SAUSA300_1671, HAD family hydrolase, Staphylococcus aureus

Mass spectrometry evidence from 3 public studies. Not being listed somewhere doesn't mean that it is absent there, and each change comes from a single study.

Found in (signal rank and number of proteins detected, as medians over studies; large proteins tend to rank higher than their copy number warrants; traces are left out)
* cultured cells; rank 1200 of 1900 (2 studies, 1000 to 1300)

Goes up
* growth on bovine serum vs growth on BHI [Staphylococcus aureus JE2 (MRSA) cultures grown on agar]: 34× (n=5)
* growth in milk vs growth on BHI [Staphylococcus aureus JE2 (MRSA) cultures grown on agar]: 20× (n=5)

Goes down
* growth in milk vs growth on bovine serum [Staphylococcus aureus JE2 (MRSA) cultures grown on agar]: 1.6× (n=5)